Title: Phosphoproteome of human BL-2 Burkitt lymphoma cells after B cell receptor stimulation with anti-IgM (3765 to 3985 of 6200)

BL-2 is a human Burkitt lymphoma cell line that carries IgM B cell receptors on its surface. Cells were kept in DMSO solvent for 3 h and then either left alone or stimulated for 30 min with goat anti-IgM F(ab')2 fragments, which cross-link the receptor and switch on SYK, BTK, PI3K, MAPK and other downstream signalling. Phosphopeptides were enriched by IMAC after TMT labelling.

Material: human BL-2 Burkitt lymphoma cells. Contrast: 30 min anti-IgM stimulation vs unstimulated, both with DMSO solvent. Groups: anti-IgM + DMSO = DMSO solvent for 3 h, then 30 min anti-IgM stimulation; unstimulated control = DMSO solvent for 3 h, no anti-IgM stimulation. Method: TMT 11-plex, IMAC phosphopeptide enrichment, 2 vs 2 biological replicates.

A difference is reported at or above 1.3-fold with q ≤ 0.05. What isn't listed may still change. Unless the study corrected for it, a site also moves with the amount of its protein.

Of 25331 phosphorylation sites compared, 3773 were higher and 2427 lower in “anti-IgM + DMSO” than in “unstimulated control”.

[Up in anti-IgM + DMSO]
NCKAP5 S1469, Nck-associated protein 5 [O14513]: 1.8x, 2/2 agree
BCL10 S138, B-cell lymphoma/leukemia 10 [O95999]: 1.8x, 2/2 agree
ITPR1 T955, Inositol 1,4,5-trisphosphate-gated calcium channel ITPR1 [Q14643]: 1.8x, 2/2 agree
KCNAB3 S307, Voltage-gated potassium channel subunit beta-3 [O43448]: 1.8x, 2/2 agree
ARHGEF18 S927, Rho guanine nucleotide exchange factor 18 [Q6ZSZ5]: 1.8x, 2/2 agree
TULP4 S1343, Tubby-related protein 4 [Q9NRJ4]: 1.8x, 2/2 agree
TBC1D9B S1241, TBC1 domain family member 9B [Q66K14]: 1.8x, 2/2 agree
EVL S354, Ena/VASP-like protein [Q9UI08]: 1.8x, 2/2 agree
NCK1 Y105, SH2/SH3 adapter protein NCK1 [P16333]: 1.8x, 2/2 agree
CRYBG1 S1133, Beta/gamma crystallin domain-containing protein 1 [Q9Y4K1]: 1.8x, 2/2 agree
JUND S100, Transcription factor JunD [P17535]: 1.8x, 2/2 agree
KANSL1 S1082, KAT8 regulatory NSL complex subunit 1 [Q7Z3B3]: 1.8x, 2/2 agree
RNF123 S700, E3 ubiquitin-protein ligase RNF123 [Q5XPI4]: 1.8x, 2/2 agree
NUDT5 S48, ADP-sugar pyrophosphatase [Q9UKK9]: 1.8x, 2/2 agree
ANKRD50 S1183, Ankyrin repeat domain-containing protein 50 [Q9ULJ7]: 1.8x, 2/2 agree
CASP7 S37, Caspase-7 [P55210]: 1.8x, 2/2 agree
MTFR2 S119, Mitochondrial fission regulator 2 [Q6P444]: 1.7x, 2/2 agree
RB1 S624, Retinoblastoma-associated protein [P06400]: 1.7x, 2/2 agree
FCHSD2 S644, F-BAR and double SH3 domains protein 2 [O94868]: 1.7x, 2/2 agree
NUP35 S259, Nucleoporin NUP35 [Q8NFH5]: 1.7x, 2/2 agree
LCK S94, Tyrosine-protein kinase Lck [P06239]: 1.7x, 2/2 agree
USP16 S189, Ubiquitin carboxyl-terminal hydrolase 16 [Q9Y5T5]: 1.7x, 2/2 agree
MELK S338, Maternal embryonic leucine zipper kinase [Q14680]: 1.7x, 2/2 agree
PFDN6 Y82, Prefoldin subunit 6 [O15212]: 1.7x, 2/2 agree
WAC T293, WW domain-containing adapter protein with coiled-coil [Q9BTA9]: 1.7x, 2/2 agree
UPF2 Y1228, Regulator of nonsense transcripts 2 [Q9HAU5]: 1.7x, 2/2 agree
TARBP2 S283, RISC-loading complex subunit TARBP2 [Q15633]: 1.7x, 2/2 agree
PDE3B S554, cGMP-inhibited 3',5'-cyclic phosphodiesterase 3B [Q13370]: 1.7x, 2/2 agree
LLGL1 S961, Lethal(2) giant larvae protein homolog 1 [Q15334]: 1.7x, 2/2 agree
SNX29 S248, Sorting nexin-29 [Q8TEQ0]: 1.7x, 2/2 agree
GORASP2 T225, Golgi reassembly-stacking protein 2 [Q9H8Y8]: 1.7x, 2/2 agree
TYK2 S580, Non-receptor tyrosine-protein kinase TYK2 [P29597]: 1.7x, 2/2 agree
MYO1G S1010, Unconventional myosin-Ig [B0I1T2]: 1.7x, 2/2 agree
R3HDM1 S111, R3H domain-containing protein 1 [Q15032]: 1.7x, 2/2 agree
SP100 S476, Nuclear autoantigen Sp-100 [P23497]: 1.7x, 2/2 agree
AHCYL1 Y28, S-adenosylhomocysteine hydrolase-like protein 1 [O43865]: 1.7x, 2/2 agree
CD40 S272, Tumor necrosis factor receptor superfamily member 5 [P25942]: 1.7x, 2/2 agree
GRSF1 S335, G-rich sequence factor 1 [Q12849]: 1.7x, 2/2 agree
SLC19A1 S225, Reduced folate transporter [P41440]: 1.7x, 2/2 agree
AGAP2 S690, Arf-GAP with GTPase, ANK repeat and PH domain-containing protein 2 [Q99490]: 1.7x, 2/2 agree
AFTPH T925, Aftiphilin [Q6ULP2]: 1.7x, 2/2 agree
ZC3H18 Y130, Zinc finger CCCH domain-containing protein 18 [Q86VM9]: 1.7x, 2/2 agree
NUP214 T437, Nuclear pore complex protein Nup214 [P35658]: 1.7x, 2/2 agree
WIZ S1151, Protein Wiz [O95785]: 1.7x, 2/2 agree
PUS7L S293, Pseudouridylate synthase PUS7L [Q9H0K6]: 1.7x, 2/2 agree
ARF1 S147, ADP-ribosylation factor 1 [P84077]: 1.7x, 2/2 agree
RAI1 S1362, Retinoic acid-induced protein 1 [Q7Z5J4]: 1.7x, 2/2 agree
WIZ S1010, Protein Wiz [O95785]: 1.7x, 2/2 agree
RNF123 S9, E3 ubiquitin-protein ligase RNF123 [Q5XPI4]: 1.7x, 2/2 agree
KAT6A S941, Histone acetyltransferase KAT6A [Q92794]: 1.7x, 2/2 agree
STMN1 S25, Stathmin [P16949]: 1.7x, 2/2 agree
EIF4G1 T1054, Eukaryotic translation initiation factor 4 gamma 1 [Q04637]: 1.7x, 2/2 agree
PPP1R18 S187, Phostensin [Q6NYC8]: 1.7x, 2/2 agree
ZAP70 Y319, Tyrosine-protein kinase ZAP-70 [P43403]: 1.7x, 2/2 agree
ADAT1 S191, tRNA-specific adenosine deaminase 1 [Q9BUB4]: 1.7x, 2/2 agree
ZZEF1 S1475, Zinc finger ZZ-type and EF-hand domain-containing protein 1 [O43149]: 1.7x, 2/2 agree
SPECC1L S870, Cytospin-A [Q69YQ0]: 1.7x, 2/2 agree
MAP4 S867, Microtubule-associated protein 4 [P27816]: 1.7x, 2/2 agree
DOCK9 S1270, Dedicator of cytokinesis protein 9 [Q9BZ29]: 1.7x, 2/2 agree
REPS1 S482, RalBP1-associated Eps domain-containing protein 1 [Q96D71]: 1.7x, 2/2 agree
SLC4A2 S243, Anion exchange protein 2 [P04920]: 1.7x, 2/2 agree
MAP3K1 T1114, Mitogen-activated protein kinase kinase kinase 1 [Q13233]: 1.7x, 2/2 agree
CARD11 S644, Caspase recruitment domain-containing protein 11 [Q9BXL7]: 1.7x, 2/2 agree
PRRC2C S298, Protein PRRC2C [Q9Y520]: 1.7x, 2/2 agree
ARHGAP11A S875, Rho GTPase-activating protein 11A [Q6P4F7]: 1.7x, 2/2 agree
MINK1 S993, Misshapen-like kinase 1 [Q8N4C8]: 1.7x, 2/2 agree
FAM76B S227, Protein FAM76B [Q5HYJ3]: 1.7x, 2/2 agree
MPRIP S265, Myosin phosphatase Rho-interacting protein [Q6WCQ1]: 1.7x, 2/2 agree
FHOD1 S523, FH1/FH2 domain-containing protein 1 [Q9Y613]: 1.7x, 2/2 agree
BDP1 S2044, Transcription factor TFIIIB component B'' homolog [A6H8Y1]: 1.7x, 2/2 agree
THOC3 S308, THO complex subunit 3 [Q96J01]: 1.7x, 2/2 agree
PRKCD S304, Protein kinase C delta type [Q05655]: 1.7x, 2/2 agree
CBL S22, E3 ubiquitin-protein ligase CBL [P22681]: 1.7x, 2/2 agree
ARHGAP30 Y1027, Rho GTPase-activating protein 30 [Q7Z6I6]: 1.7x, 2/2 agree
UPF2 S10, Regulator of nonsense transcripts 2 [Q9HAU5]: 1.7x, 2/2 agree
VPS50 S595, Syndetin [Q96JG6]: 1.7x, 2/2 agree
HARS1 S27, Histidine--tRNA ligase, cytoplasmic [P12081]: 1.7x, 2/2 agree
PIP5K1A S68, Phosphatidylinositol 4-phosphate 5-kinase type-1 alpha [Q99755]: 1.7x, 2/2 agree
MCOLN1 S10, Mucolipin-1 [Q9GZU1]: 1.7x, 2/2 agree
PHC1 S669, Polyhomeotic-like protein 1 [P78364]: 1.7x, 2/2 agree
PROSER2 S43, Proline and serine-rich protein 2 [Q86WR7]: 1.7x, 2/2 agree
TNRC6B S385, Trinucleotide repeat-containing gene 6B protein [Q9UPQ9]: 1.7x, 2/2 agree
ZNF598 S437, E3 ubiquitin-protein ligase ZNF598 [Q86UK7]: 1.7x, 2/2 agree
MAP4 Y47, Microtubule-associated protein 4 [P27816]: 1.7x, 2/2 agree
SPCS1 S151, Signal peptidase complex subunit 1 [Q9Y6A9]: 1.7x, 2/2 agree
CHAMP1 S145 and/or T152, Chromosome alignment-maintaining phosphoprotein 1 [Q96JM3]: 1.7x, 2/2 agree
OSTF1 S187, Osteoclast-stimulating factor 1 [Q92882]: 1.7x, 2/2 agree
DDHD1 S768, Phospholipase DDHD1 [Q8NEL9]: 1.7x, 2/2 agree
STAU2 S492, Double-stranded RNA-binding protein Staufen homolog 2 [Q9NUL3]: 1.7x, 2/2 agree
MOCS2 S20, Molybdopterin synthase catalytic subunit [O96007]: 1.7x, 2/2 agree
PRR11 S242, Proline-rich protein 11 [Q96HE9]: 1.7x, 2/2 agree
SVIL S221, Supervillin [O95425]: 1.7x, 2/2 agree
POLD1 Y581, DNA polymerase delta catalytic subunit [P28340]: 1.7x, 2/2 agree
HERC1 S2260, Probable E3 ubiquitin-protein ligase HERC1 [Q15751]: 1.7x, 2/2 agree
STIM1 S620 and/or S621, Stromal interaction molecule 1 [Q13586]: 1.7x, 2/2 agree
NF1 S2496, Neurofibromin [P21359]: 1.7x, 2/2 agree
KIAA0586 S321, Protein TALPID3 [Q9BVV6]: 1.7x, 2/2 agree
EPB41 S709, Protein 4.1 [P11171]: 1.7x, 2/2 agree
SETD3 S12, Actin-histidine N-methyltransferase [Q86TU7]: 1.7x, 2/2 agree
EIF4B S283, Eukaryotic translation initiation factor 4B [P23588]: 1.7x, 2/2 agree
TRA2A S236, Transformer-2 protein homolog alpha [Q13595]: 1.7x, 2/2 agree
GBF1 S1336, Golgi-specific brefeldin A-resistance guanine nucleotide exchange factor 1 [Q92538]: 1.7x, 2/2 agree
RPS6KB1 S447, Ribosomal protein S6 kinase beta-1 [P23443]: 1.7x, 2/2 agree
ZNF446 S3, Zinc finger protein 446 [Q9NWS9]: 1.7x, 2/2 agree
CAPN15 S338, Calpain-15 [O75808]: 1.7x, 2/2 agree
KIDINS220 S885, Kinase D-interacting substrate of 220 kDa [Q9ULH0]: 1.7x, 2/2 agree
POM121 S958, Nuclear envelope pore membrane protein POM 121 [Q96HA1]: 1.7x, 2/2 agree
EP300 S12, Histone acetyltransferase p300 [Q09472]: 1.7x, 2/2 agree
NUP54 S289, Nucleoporin p54 [Q7Z3B4]: 1.7x, 2/2 agree
SCLT1 S656, Sodium channel and clathrin linker 1 [Q96NL6]: 1.7x, 2/2 agree
TSC2 S1254, Tuberin [P49815]: 1.7x, 2/2 agree

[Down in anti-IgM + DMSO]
MACO1 S305, Macoilin [Q8N5G2]: 1.4x, 2/2 agree
MTA1 S386, Metastasis-associated protein MTA1 [Q13330]: 1.4x, 2/2 agree
CHAF1A S54, Chromatin assembly factor 1 subunit A [Q13111]: 1.4x, 2/2 agree
CHTOP T33, Chromatin target of PRMT1 protein [Q9Y3Y2]: 1.4x, 2/2 agree
BRWD1 S1793, Bromodomain and WD repeat-containing protein 1 [Q9NSI6]: 1.4x, 2/2 agree
HYCC1 S433, Hyccin [Q9BYI3]: 1.4x, 2/2 agree
KIF11 T926, Kinesin-like protein KIF11 [P52732]: 1.4x, 2/2 agree
ARID4A S159 and/or S160, AT-rich interactive domain-containing protein 4A [P29374]: 1.4x, 2/2 agree
SBNO1 S214, Protein strawberry notch homolog 1 [A3KN83]: 1.4x, 2/2 agree
GTF3C1 S1632, General transcription factor 3C polypeptide 1 [Q12789]: 1.4x, 2/2 agree
RBM17 T71, Splicing factor 45 [Q96I25]: 1.4x, 2/2 agree
TMX1 S228, Thioredoxin-related transmembrane protein 1 [Q9H3N1]: 1.4x, 2/2 agree
HJURP S642, Holliday junction recognition protein [Q8NCD3]: 1.4x, 2/2 agree
AREL1 S337, Apoptosis-resistant E3 ubiquitin protein ligase 1 [O15033]: 1.4x, 2/2 agree
CEP95 S353, Centrosomal protein of 95 kDa [Q96GE4]: 1.4x, 2/2 agree
CPSF4 S211, Cleavage and polyadenylation specificity factor subunit 4 [O95639]: 1.4x, 2/2 agree
CENPE S2654, Centromere-associated protein E [Q02224]: 1.4x, 2/2 agree
C1orf198 T211, Uncharacterized protein C1orf198 [Q9H425]: 1.4x, 2/2 agree
SCAF1 S872, Splicing factor, arginine/serine-rich 19 [Q9H7N4]: 1.4x, 2/2 agree
INCENP S72, Inner centromere protein [Q9NQS7]: 1.4x, 2/2 agree
CD83 T198, CD83 antigen [Q01151]: 1.4x, 2/2 agree
TMPO S190, Lamina-associated polypeptide 2, isoforms beta/gamma [P42167]: 1.4x, 2/2 agree
KCNAB2 S9, Voltage-gated potassium channel subunit beta-2 [Q13303]: 1.4x, 2/2 agree
AMPD2 S64, AMP deaminase 2 [Q01433]: 1.4x, 2/2 agree
TRO S355, Trophinin [Q12816]: 1.4x, 2/2 agree
CBLB S476, E3 ubiquitin-protein ligase CBL-B [Q13191]: 1.4x, 2/2 agree
LRRFIP1 S16, Leucine-rich repeat flightless-interacting protein 1 [Q32MZ4]: 1.4x, 2/2 agree
MAP4 S941, Microtubule-associated protein 4 [P27816]: 1.4x, 2/2 agree
RPAIN S18, RPA-interacting protein [Q86UA6]: 1.4x, 2/2 agree
LARP1 T526, La-related protein 1 [Q6PKG0]: 1.4x, 2/2 agree
PDE4B S140, 3',5'-cyclic-AMP phosphodiesterase 4B [Q07343]: 1.4x, 2/2 agree
EXO1 S746, Exonuclease 1 [Q9UQ84]: 1.4x, 2/2 agree
EPB41L5 S517, Band 4.1-like protein 5 [Q9HCM4]: 1.4x, 2/2 agree
CHAF1A T259, Chromatin assembly factor 1 subunit A [Q13111]: 1.4x, 2/2 agree
PIKFYVE S88, 1-phosphatidylinositol 3-phosphate 5-kinase [Q9Y2I7]: 1.4x, 2/2 agree
PI4KB T517, Phosphatidylinositol 4-kinase beta [Q9UBF8]: 1.4x, 2/2 agree
MEF2D S180, Myocyte-specific enhancer factor 2D [Q14814]: 1.4x, 2/2 agree
CDK13 T588, Cyclin-dependent kinase 13 [Q14004]: 1.4x, 2/2 agree
NUMA1 T2055, Nuclear mitotic apparatus protein 1 [Q14980]: 1.4x, 2/2 agree
SLF2 S68, SMC5-SMC6 complex localization factor protein 2 [Q8IX21]: 1.4x, 2/2 agree
MAP4 S928, Microtubule-associated protein 4 [P27816]: 1.4x, 2/2 agree
FEZ2 S195, Fasciculation and elongation protein zeta-2 [Q9UHY8]: 1.4x, 2/2 agree
SRFBP1 S264, Serum response factor-binding protein 1 [Q8NEF9]: 1.4x, 2/2 agree
SSH2 T795, Protein phosphatase Slingshot homolog 2 [Q76I76]: 1.4x, 2/2 agree
PPP1R14B S32, Protein phosphatase 1 regulatory subunit 14B [Q96C90]: 1.4x, 2/2 agree
GPBP1L1 S76, Vasculin-like protein 1 [Q9HC44]: 1.4x, 2/2 agree
ZNF638 S128, Zinc finger protein 638 [Q14966]: 1.4x, 2/2 agree
HJURP S448, Holliday junction recognition protein [Q8NCD3]: 1.4x, 2/2 agree
TERF1 T371, Telomeric repeat-binding factor 1 [P54274]: 1.4x, 2/2 agree
USP1 T558, Ubiquitin carboxyl-terminal hydrolase 1 [O94782]: 1.4x, 2/2 agree
MEF2C T404, Myocyte-specific enhancer factor 2C [Q06413]: 1.4x, 2/2 agree
HOMEZ S351, Homeobox and leucine zipper protein Homez [Q8IX15]: 1.4x, 2/2 agree
NOL8 S298 and/or T302 and/or S304, Nucleolar protein 8 [Q76FK4]: 1.4x, 2/2 agree
LRCH4 S457, Leucine-rich repeat and calponin homology domain-containing protein 4 [O75427]: 1.4x, 2/2 agree
SLC4A7 S242, Sodium bicarbonate cotransporter 3 [Q9Y6M7]: 1.4x, 2/2 agree
ABLIM1 S540, Actin-binding LIM protein 1 [O14639]: 1.4x, 2/2 agree
HIRA T586, Protein HIRA [P54198]: 1.4x, 2/2 agree
ZXDC S34, Zinc finger protein ZXDC [Q2QGD7]: 1.4x, 2/2 agree
SYNRG S1085, Synergin gamma [Q9UMZ2]: 1.4x, 2/2 agree
MRPS15 S244, Small ribosomal subunit protein uS15m [P82914]: 1.4x, 2/2 agree
BACH2 S367, Transcription regulator protein BACH2 [Q9BYV9]: 1.4x, 2/2 agree
NCOA3 S860, Nuclear receptor coactivator 3 [Q9Y6Q9]: 1.4x, 2/2 agree
USP16 S423, Ubiquitin carboxyl-terminal hydrolase 16 [Q9Y5T5]: 1.4x, 2/2 agree
NCOA7 S183, Nuclear receptor coactivator 7 [Q8NI08]: 1.4x, 2/2 agree
NADK S50, NAD kinase [O95544]: 1.4x, 2/2 agree
TOP2A S1213, DNA topoisomerase 2-alpha [P11388]: 1.4x, 2/2 agree
SLC4A7 T408, Sodium bicarbonate cotransporter 3 [Q9Y6M7]: 1.4x, 2/2 agree
NCAPG T397, Condensin complex subunit 3 [Q9BPX3]: 1.4x, 2/2 agree
C2CD5 S307, C2 domain-containing protein 5 [Q86YS7]: 1.4x, 2/2 agree
CBLB S483, E3 ubiquitin-protein ligase CBL-B [Q13191]: 1.4x, 2/2 agree
DKC1 S21, H/ACA ribonucleoprotein complex subunit DKC1 [O60832]: 1.4x, 2/2 agree
SCAF1 S965, Splicing factor, arginine/serine-rich 19 [Q9H7N4]: 1.4x, 2/2 agree
MKI67 T1261 and/or S1264, Proliferation marker protein Ki-67 [P46013]: 1.4x, 2/2 agree
PHF8 T886, Histone lysine demethylase PHF8 [Q9UPP1]: 1.4x, 2/2 agree
CENPC T130, Centromere protein C [Q03188]: 1.4x, 2/2 agree
PLPP6 S63, Polyisoprenoid diphosphate/phosphate phosphohydrolase PLPP6 [Q8IY26]: 1.4x, 2/2 agree
CDCA5 S21, Sororin [Q96FF9]: 1.4x, 2/2 agree
RLIM T349, E3 ubiquitin-protein ligase RLIM [Q9NVW2]: 1.4x, 2/2 agree
DCP1A T409, mRNA-decapping enzyme 1A [Q9NPI6]: 1.4x, 2/2 agree
HIVEP1 S1158, Zinc finger protein 40 [P15822]: 1.4x, 2/2 agree
TFEB S114, Transcription factor EB [P19484]: 1.4x, 2/2 agree
SLX4 S1044, Structure-specific endonuclease subunit SLX4 [Q8IY92]: 1.4x, 2/2 agree
MAP3K20 S727, Mitogen-activated protein kinase kinase kinase 20 [Q9NYL2]: 1.4x, 2/2 agree
ASH2L S291, Set1/Ash2 histone methyltransferase complex subunit ASH2 [Q9UBL3]: 1.4x, 2/2 agree
SSH2 S487, Protein phosphatase Slingshot homolog 2 [Q76I76]: 1.4x, 2/2 agree
MYO18A S728, Unconventional myosin-XVIIIa [Q92614-4]: 1.4x, 2/2 agree
PTBP1 S459, Polypyrimidine tract-binding protein 1 [P26599]: 1.4x, 2/2 agree
MPHOSPH9 S984, M-phase phosphoprotein 9 [Q99550]: 1.4x, 2/2 agree
CPSF7 S413, Cleavage and polyadenylation specificity factor subunit 7 [Q8N684]: 1.4x, 2/2 agree
BMS1 S820, Ribosome biogenesis protein BMS1 homolog [Q14692]: 1.4x, 2/2 agree
SPEN S3025, Msx2-interacting protein [Q96T58]: 1.4x, 2/2 agree
SYNRG S809, Synergin gamma [Q9UMZ2]: 1.4x, 2/2 agree
LEMD2 S166, LEM domain-containing protein 2 [Q8NC56]: 1.4x, 2/2 agree
MEF2B T196, Myocyte-specific enhancer factor 2B [Q02080]: 1.4x, 2/2 agree
NSFL1C S272, NSFL1 cofactor p47 [Q9UNZ2]: 1.4x, 2/2 agree
TP53BP1 T922, TP53-binding protein 1 [Q12888]: 1.4x, 2/2 agree
CDC23 T542, Cell division cycle protein 23 homolog [Q9UJX2]: 1.4x, 2/2 agree
C2CD2 S441, C2 domain-containing protein 2 [Q9Y426]: 1.4x, 2/2 agree
CENPE S2608, Centromere-associated protein E [Q02224]: 1.4x, 2/2 agree
HAPSTR1 S266, HUWE1-associated protein modifying stress responses 1 [Q14CZ0]: 1.4x, 2/2 agree
AMBRA1 S639, Activating molecule in BECN1-regulated autophagy protein 1 [Q9C0C7]: 1.4x, 2/2 agree
PPP1CA T320, Serine/threonine-protein phosphatase PP1-alpha catalytic subunit [P62136]: 1.4x, 2/2 agree
ARFGAP1 S150, ADP-ribosylation factor GTPase-activating protein 1 [Q8N6T3]: 1.4x, 2/2 agree
RPRD2 S479, Regulation of nuclear pre-mRNA domain-containing protein 2 [Q5VT52]: 1.4x, 2/2 agree
SNAPC4 S702, snRNA-activating protein complex subunit 4 [Q5SXM2]: 1.4x, 2/2 agree
CEP68 S435, Centrosomal protein of 68 kDa [Q76N32]: 1.4x, 2/2 agree
TMEM131L S1314, Transmembrane protein 131-like [A2VDJ0]: 1.4x, 2/2 agree
STK33 T421, Serine/threonine-protein kinase 33 [Q9BYT3]: 1.4x, 2/2 agree
SIT1 T144, Signaling threshold-regulating transmembrane adapter 1 [Q9Y3P8]: 1.4x, 2/2 agree
SRSF10 S179, Serine/arginine-rich splicing factor 10 [O75494]: 1.4x, 2/2 agree